RQC1, Ribosome quality control complex subunit 1, Saccharomyces cerevisiae

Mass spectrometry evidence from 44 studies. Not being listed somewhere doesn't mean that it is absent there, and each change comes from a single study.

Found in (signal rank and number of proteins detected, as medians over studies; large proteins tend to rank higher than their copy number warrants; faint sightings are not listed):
cultured cells: #2000 of 3700 (41 studies, middle half 1600 to 2400)

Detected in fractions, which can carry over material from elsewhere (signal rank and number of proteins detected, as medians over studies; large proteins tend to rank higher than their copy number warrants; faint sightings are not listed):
cultured cells, crude membranes: #900 of 3500 (1 study)

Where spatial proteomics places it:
cytosol: yeast cells

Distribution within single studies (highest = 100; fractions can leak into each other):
fractions of cultured cells: crude membranes 100, ER membranes, Rtn1 immunoisolation 99, whole 50, carbonate-washed membranes 41
fractions of cultured cells: 78,000 g pellet 100, cytosol 35, 1,000 g pellet 21, 24,000 g pellet 19, down to 6,000 g pellet 12

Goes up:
2 h recovery vs YPE growth, wild type [Saccharomyces cerevisiae cells]: 1.5x (n=3)

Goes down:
42 °C for 60 min vs 25 °C, Hsf1-depleted Msn2/4-deleted cells [Saccharomyces cerevisiae cells]: 3.9x (n=3)

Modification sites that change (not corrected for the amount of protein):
S33 phosphorylation (Q05468): nitrogen starvation vs exponential growth, wild type [Saccharomyces cerevisiae wild-type cells grown in synthetic dextrose complete medium]: 2.4x lower (n=6)
S64 phosphorylation (Q05468): nitrogen starvation vs exponential growth, wild type [Saccharomyces cerevisiae wild-type cells grown in synthetic dextrose complete medium]: 2.7x lower (n=6)
S64 phosphorylation (Q05468): starvation vs exponential growth [Saccharomyces cerevisiae BY4741 cells]: 4.3x lower (n=2)